**Sus scrofa TRIM16 (Uncharacterized protein) [A0A287A051]**

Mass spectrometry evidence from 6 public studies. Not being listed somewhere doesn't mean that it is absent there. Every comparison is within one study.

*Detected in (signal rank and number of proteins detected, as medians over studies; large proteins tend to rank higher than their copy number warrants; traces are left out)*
• endometrium — no. 600 of 5100 (1 study)
• proximal colon — no. 1400 of 3500 (1 study)
• duodenum — no. 1700 of 3500 (1 study)
• distal colon — no. 1700 of 3200 (1 study)
• stomach pylorus — no. 2000 of 3000 (1 study)
• cecum — no. 2200 of 3500 (1 study)
• liver — no. 2800 of 5600 (1 study)
• pancreatic ductal organoids — no. 4500 of 8300 (1 study)
• lung — no. 4000 of 6100 (1 study)
• anterior pituitary cells — no. 4300 of 6400 (1 study)